Dmel\CG6125 Uncharacterized protein, isoform A in Drosophila melanogaster

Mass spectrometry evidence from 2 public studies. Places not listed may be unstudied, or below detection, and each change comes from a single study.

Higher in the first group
salm knockdown vs wild type — indirect flight muscles of adult Drosophila melanogaster — 1.7× (n=2)

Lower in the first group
POLγ exonuclease-deficient mtDNA mutator vs tamas wild-type control — whole third instar Drosophila melanogaster larvae — 2.4× (n=4)

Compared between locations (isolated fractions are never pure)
jump muscle vs flight muscle — Drosophila melanogaster — 1.8× higher (n=2)